Plasmodium falciparum PF3D7_1308000 – Uncharacterized protein

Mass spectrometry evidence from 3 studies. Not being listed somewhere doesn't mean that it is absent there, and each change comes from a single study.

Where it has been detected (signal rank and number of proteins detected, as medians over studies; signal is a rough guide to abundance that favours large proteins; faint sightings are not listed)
- stage V gametocytes  no. 1500 of 2300 (1 study)
- gametocytes  no. 2300 of 4300 (1 study)
- cultured cells  no. 2600 of 4100 (1 study)

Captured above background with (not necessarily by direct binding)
- PhIL1-BirA-GFP with biotin vs wild-type 3D7 with biotin [streptavidin pull-downs from Plasmodium falciparum PfPhIL1-BirA-GFP blood-stage parasites vs streptavidin pull-downs from Plasmodium falciparum 3D7 blood-stage parasites]: 4.5-fold (n=2)